HXK6 – Hexokinase-6, Oryza sativa

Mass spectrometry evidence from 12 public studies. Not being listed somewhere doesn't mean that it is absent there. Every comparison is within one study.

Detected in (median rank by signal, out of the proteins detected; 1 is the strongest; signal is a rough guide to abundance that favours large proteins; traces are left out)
  anther | no. 150 of 1700 (1 study)
  leaf (Oryza sativa with Magnaporthe oryzae) | no. 220 of 2300 (1 study)
  shoot (Oryza sativa with Rhizoctonia solani) | no. 320 of 4300 (1 study)
  shoot | no. 340 of 4300 (1 study)
  seed | no. 610 of 6000 (1 study)
  leaf | no. 700 of 6200 (7 studies, 240 to 1600)
  seedling | no. 2000 of 4200 (1 study)

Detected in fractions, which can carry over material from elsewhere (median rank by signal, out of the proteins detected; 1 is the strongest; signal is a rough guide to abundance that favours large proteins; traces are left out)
  chloroplasts, membranes | no. 82 of 440 (1 study)
  shoot, extracellular vesicles (Oryza sativa with Rhizoctonia solani) | no. 300 of 3300 (1 study)
  mature grain, starch granules | no. 260 of 1200 (1 study)
  shoot, extracellular vesicles | no. 520 of 3900 (1 study)